**Common salivary protein 1 (Csap1), Rattus norvegicus**

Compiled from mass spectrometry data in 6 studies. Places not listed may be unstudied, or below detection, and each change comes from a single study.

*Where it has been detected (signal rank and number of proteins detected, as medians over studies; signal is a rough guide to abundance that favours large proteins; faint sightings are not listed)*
* saliva — rank 3 of 360 (1 study)
* submandibular gland — rank 19 of 4700 (1 study)
* urine — rank 17 of 1900 (1 study)
* bronchoalveolar lavage fluid — rank 43 of 470 (1 study)
* prostate — rank 2200 of 3900 (1 study)
* neurointermediate lobe of pituitary — rank 4500 of 6800 (1 study)